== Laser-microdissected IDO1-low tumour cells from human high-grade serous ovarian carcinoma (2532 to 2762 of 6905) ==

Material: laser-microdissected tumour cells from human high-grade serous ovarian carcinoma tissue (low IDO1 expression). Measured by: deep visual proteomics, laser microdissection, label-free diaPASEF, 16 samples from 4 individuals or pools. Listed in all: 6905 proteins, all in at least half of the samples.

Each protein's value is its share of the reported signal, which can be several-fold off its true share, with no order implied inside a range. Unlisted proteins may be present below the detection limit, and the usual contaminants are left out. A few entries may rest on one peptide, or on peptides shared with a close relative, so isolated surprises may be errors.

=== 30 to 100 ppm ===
  AARS2 (Alanine--tRNA ligase, mitochondrial)
  ACSF3 (Malonate--CoA ligase ACSF3, mitochondrial)
  ACSS2 (Acetyl-coenzyme A synthetase, cytoplasmic)
  ACSS3 (Acyl-CoA synthetase short-chain family member 3, mitochondrial)
  ADPGK (ADP-dependent glucokinase)
  ADRM1 (Proteasomal ubiquitin receptor ADRM1)
  AKAP17A (A-kinase anchor protein 17A)
  ALDH16A1 (Aldehyde dehydrogenase family 16 member A1)
  ALKBH5 (RNA demethylase ALKBH5)
  ANKRD17 (Ankyrin repeat domain-containing protein 17)
  AP2A2 (AP-2 complex subunit alpha-2)
  ARHGEF12 (Rho guanine nucleotide exchange factor 12)
  ARL6IP4 (ADP-ribosylation factor-like protein 6-interacting protein 4)
  ARL8A (ADP-ribosylation factor-like protein 8A)
  ARMT1 (Damage-control phosphatase ARMT1)
  ASCC3 (Activating signal cointegrator 1 complex subunit 3)
  ATG9A (Autophagy-related protein 9A)
  B4GALT2 (Beta-1,4-galactosyltransferase 2)
  C4B (Complement C4-B)
  CCDC183 (Coiled-coil domain-containing protein 183)
  CD109 (CD109 antigen)
  CFDP1 (Craniofacial development protein 1)
  CHD2 (Chromodomain-helicase-DNA-binding protein 2)
  CHLSN (Protein cholesin)
  CHTOP (Chromatin target of PRMT1 protein)
  CISD1 (CDGSH iron-sulfur domain-containing protein 1)
  COA3 (Cytochrome c oxidase assembly factor 3 homolog, mitochondrial)
  COL4A2 (Collagen alpha-2(IV) chain)
  COQ5 (2-methoxy-6-polyprenyl-1,4-benzoquinol methylase, mitochondrial)
  COX7B (Cytochrome c oxidase subunit 7B, mitochondrial)
  CPOX (Oxygen-dependent coproporphyrinogen-III oxidase, mitochondrial)
  CREB1 (Cyclic AMP-responsive element-binding protein 1)
  CRK (Adapter molecule crk)
  CRNKL1 (Crooked neck-like protein 1)
  CSNK1A1 (Casein kinase I isoform alpha)
  CTBS (Di-N-acetylchitobiase)
  CXADR (Coxsackievirus and adenovirus receptor)
  CYBC1 (Cytochrome b-245 chaperone 1)
  CYP24A1 (1,25-dihydroxyvitamin D(3) 24-hydroxylase, mitochondrial)
  CYTH4 (Cytohesin-4)
  DCAF1 (DDB1- and CUL4-associated factor 1)
  DCAF8 (DDB1- and CUL4-associated factor 8)
  DDX19A (ATP-dependent RNA helicase DDX19A)
  DFFA (DNA fragmentation factor subunit alpha)
  DNAJB6 (DnaJ homolog subfamily B member 6)
  DPCD (Protein DPCD)
  DTX3L (E3 ubiquitin-protein ligase DTX3L)
  DTX4 (E3 ubiquitin-protein ligase DTX4)
  ECHDC1 (Ethylmalonyl-CoA decarboxylase)
  EMC3 (ER membrane protein complex subunit 3)
  EMC4 (ER membrane protein complex subunit 4)
  EML2 (Echinoderm microtubule-associated protein-like 2)
  EML3 (Echinoderm microtubule-associated protein-like 3)
  EPS15 (Epidermal growth factor receptor substrate 15)
  ERI3 (ERI1 exoribonuclease 3)
  ETV6 (Transcription factor ETV6)
  EXOSC9 (Exosome complex component RRP45)
  FAM91A1 (Protein FAM91A1)
  FBXO2 (F-box only protein 2)
  FBXO22 (F-box only protein 22)
  FN3KRP (Ketosamine-3-kinase)
  FUT8 (Alpha-(1,6)-fucosyltransferase)
  GADD45GIP1 (Large ribosomal subunit protein mL64)
  GALNT2 (Polypeptide N-acetylgalactosaminyltransferase 2)
  GATAD2A (Transcriptional repressor p66-alpha)
  GHITM (Growth hormone-inducible transmembrane protein)
  GLB1 (Beta-galactosidase)
  GLUL (Glutamine synthetase)
  GOLGA7 (Golgin subfamily A member 7)
  GPNMB (Transmembrane glycoprotein NMB)
  GPX4 (Phospholipid hydroperoxide glutathione peroxidase GPX4)
  GSTZ1 (Maleylacetoacetate isomerase)
  GTF2A1 (Transcription initiation factor IIA subunit 1)
  HDAC6 (Protein deacetylase HDAC6)
  HERC4 (Probable E3 ubiquitin-protein ligase HERC4)
  HMGN1 (Non-histone chromosomal protein HMG-14)
  HOOK1 (Protein Hook homolog 1)
  HSPA2 (Heat shock-related 70 kDa protein 2)
  IGFBP2 (Insulin-like growth factor-binding protein 2)
  IGHV3-15/IGHV3-73/IGHV3-72 (Immunoglobulin heavy variable 3-15)
  IGKV4-1 (Immunoglobulin kappa variable 4-1)
  IMP3 (U3 small nucleolar ribonucleoprotein protein IMP3)
  ITGA6 (Integrin alpha-6)
  ITGB4 (Integrin beta-4)
  KCTD1 (BTB/POZ domain-containing protein KCTD1)
  KDM2A (Lysine-specific demethylase 2A)
  KDM4B (Lysine-specific demethylase 4B)
  KDM5C (Lysine-specific demethylase 5C)
  LARP7 (La-related protein 7)
  LIMA1 (LIM domain and actin-binding protein 1)
  LIMK2 (LIM domain kinase 2)
  LMF2 (Lipase maturation factor 2)
  LPCAT2 (Lysophosphatidylcholine acyltransferase 2)
  LRP1 (Prolow-density lipoprotein receptor-related protein 1)
  LTC4S (Leukotriene C4 synthase)
  LYAR (Cell growth-regulating nucleolar protein)
  MACF1 (Microtubule-actin cross-linking factor 1, isoforms 1/2/3/4/5)
  MACROH2A2 (Core histone macro-H2A.2)
  MAOB (Amine oxidase [flavin-containing] B)
  MFAP1 (Microfibrillar-associated protein 1)
  MFN2 (Mitofusin-2)
  MICOS13 (MICOS complex subunit MIC13)
  MMGT1 (ER membrane protein complex subunit 5)
  MRPL15 (Large ribosomal subunit protein uL15m)
  MRPL22 (Large ribosomal subunit protein uL22m)
  MRPL39 (Large ribosomal subunit protein mL39)
  MSI2 (RNA-binding protein Musashi homolog 2)
  MYL6B (Myosin light chain 6B)
  NAA10 (N-alpha-acetyltransferase 10)
  NAA25 (N-alpha-acetyltransferase 25, NatB auxiliary subunit)
  NADK2 (NAD kinase 2, mitochondrial)
  NCBP1 (Nuclear cap-binding protein subunit 1)
  NDUFA12 (NADH dehydrogenase [ubiquinone] 1 alpha subcomplex subunit 12)
  NDUFB5 (NADH dehydrogenase [ubiquinone] 1 beta subcomplex subunit 5, mitochondrial)
  NDUFS4 (NADH dehydrogenase [ubiquinone] iron-sulfur protein 4, mitochondrial)
  NDUFV3 (NADH dehydrogenase [ubiquinone] flavoprotein 3, mitochondrial)
  NELFCD (Negative elongation factor C/D)
  NENF (Neudesin)
  NEO1 (Neogenin)
  NGDN (Neuroguidin)
  NIFK (MKI67 FHA domain-interacting nucleolar phosphoprotein)
  NKRF (NF-kappa-B-repressing factor)
  NOA1 (Nitric oxide-associated protein 1)
  NOP53 (Ribosome biogenesis protein NOP53)
  NTPCR (Cancer-related nucleoside-triphosphatase)
  NUBP2 (Cytosolic Fe-S cluster assembly factor NUBP2)
  NUDT16L1 (Tudor-interacting repair regulator protein)
  NUP88 (Nuclear pore complex protein Nup88)
  NXF1 (Nuclear RNA export factor 1)
  NXN (Nucleoredoxin)
  OBSL1 (Obscurin-like protein 1)
  PANK4 (4'-phosphopantetheine phosphatase)
  PARP10 (Protein mono-ADP-ribosyltransferase PARP10)
  PCYT2 (Ethanolamine-phosphate cytidylyltransferase)
  PDE12 (2',5'-phosphodiesterase 12)
  PDLIM4 (PDZ and LIM domain protein 4)
  PEX14 (Peroxisomal membrane protein PEX14)
  PFDN4 (Prefoldin subunit 4)
  PHACTR4 (Phosphatase and actin regulator 4)
  PIGU (GPI-anchor transamidase component PIGU)
  PITPNB (Phosphatidylinositol transfer protein beta isoform)
  PLGRKT (Plasminogen receptor (KT))
  PNKP (Bifunctional polynucleotide phosphatase/kinase)
  POF1B (Protein POF1B)
  PPIL4 (Peptidyl-prolyl cis-trans isomerase-like 4)
  PPOX (Protoporphyrinogen oxidase)
  PPP1R8 (Nuclear inhibitor of protein phosphatase 1)
  PPP6C (Serine/threonine-protein phosphatase 6 catalytic subunit)
  PRPF38B (Pre-mRNA-splicing factor 38B)
  PRRC1 (Protein PRRC1)
  PSMB5 (Proteasome subunit beta type-5)
  PSMD10 (26S proteasome non-ATPase regulatory subunit 10)
  PTMA (Prothymosin alpha)
  PTPN23 (Tyrosine-protein phosphatase non-receptor type 23)
  RAB34 (Ras-related protein Rab-34)
  RABAC1 (Prenylated Rab acceptor protein 1)
  RABL6 (Rab-like protein 6)
  RAP2B (Ras-related protein Rap-2b)
  RBCK1 (RanBP-type and C3HC4-type zinc finger-containing protein 1)
  RBM27 (RNA-binding protein 27)
  RBM42 (RNA-binding protein 42)
  RCOR1 (REST corepressor 1)
  RECQL5 (ATP-dependent DNA helicase Q5)
  RFC3 (Replication factor C subunit 3)
  RHOG (Rho-related GTP-binding protein RhoG)
  RHOT2 (Mitochondrial Rho GTPase 2)
  RIF1 (Telomere-associated protein RIF1)
  RIT1 (GTP-binding protein Rit1)
  RP2 (Protein XRP2)
  RPP38 (Ribonuclease P protein subunit p38)
  RPS6KA1 (Ribosomal protein S6 kinase alpha-1)
  RPUSD3 (Mitochondrial mRNA pseudouridine synthase RPUSD3)
  RRP1 (Ribosomal RNA processing protein 1 homolog A)
  RTCA (RNA 3'-terminal phosphate cyclase)
  SAMD9 (Sterile alpha motif domain-containing protein 9)
  SARS2 (Serine--tRNA ligase, mitochondrial)
  SEC23A (Protein transport protein Sec23A)
  SEC24B (Protein transport protein Sec24B)
  SEC63 (Translocation protein SEC63 homolog)
  SEH1L (Nucleoporin SEH1)
  SERPINB9 (Serpin B9)
  SF3B5 (Splicing factor 3B subunit 5)
  SGSH (N-sulphoglucosamine sulphohydrolase)
  SH3GLB2 (Endophilin-B2)
  SH3PXD2B (SH3 and PX domain-containing protein 2B)
  SHTN1 (Shootin-1)
  SLC16A3 (Monocarboxylate transporter 4)
  SLC25A6 (ADP/ATP translocase 3)
  SLC44A1 (Choline transporter-like protein 1)
  SLC4A2 (Anion exchange protein 2)
  SMCHD1 (Structural maintenance of chromosomes flexible hinge domain-containing protein 1)
  SNTB2 (Beta-2-syntrophin)
  SOD3 (Extracellular superoxide dismutase [Cu-Zn])
  SRBD1 (S1 RNA-binding domain-containing protein 1)
  SRP54 (Signal recognition particle subunit SRP54)
  STRN (Striatin)
  STXBP3 (Syntaxin-binding protein 3)
  SUGT1 (Protein SGT1 homolog)
  SUN1 (SUN domain-containing protein 1)
  SYNJ2BP (Synaptojanin-2-binding protein)
  TACO1 (Translational activator of cytochrome c oxidase 1)
  TAF15 (TATA-binding protein-associated factor 2N)
  TBC1D9B (TBC1 domain family member 9B)
  TBL2 (Transducin beta-like protein 2)
  TFIP11 (Tuftelin-interacting protein 11)
  THOC6 (THO complex subunit 6)
  TM9SF2 (Transmembrane 9 superfamily member 2)
  TM9SF3 (Transmembrane 9 superfamily member 3)
  TMEM11 (Transmembrane protein 11, mitochondrial)
  TMUB1 (Transmembrane and ubiquitin-like domain-containing protein 1)
  TNPO2 (Transportin-2)
  TRIM21 (E3 ubiquitin-protein ligase TRIM21)
  TRIM26 (Tripartite motif-containing protein 26)
  TSG101 (Tumor susceptibility gene 101 protein)
  TTN (Titin)
  TUBAL3 (Tubulin alpha chain-like 3)
  UBE2Z (Ubiquitin-conjugating enzyme E2 Z)
  UBLCP1 (Ubiquitin-like domain-containing CTD phosphatase 1)
  UBR5 (E3 ubiquitin-protein ligase UBR5)
  UNC93B1 (Protein unc-93 homolog B1)
  UTP25 (U3 small nucleolar RNA-associated protein 25 homolog)
  UXT (Protein UXT)
  VAC14 (Protein VAC14 homolog)
  VPS18 (Vacuolar protein sorting-associated protein 18 homolog)
  WASL (Actin nucleation-promoting factor WASL)
  WFS1 (Wolframin)
  XAB2 (Pre-mRNA-splicing factor SYF1)
  XRCC1 (DNA repair protein XRCC1)
  ZC3H14 (Zinc finger CCCH domain-containing protein 14)
  ZNF512 (Zinc finger protein 512)
  ZNF638 (Zinc finger protein 638)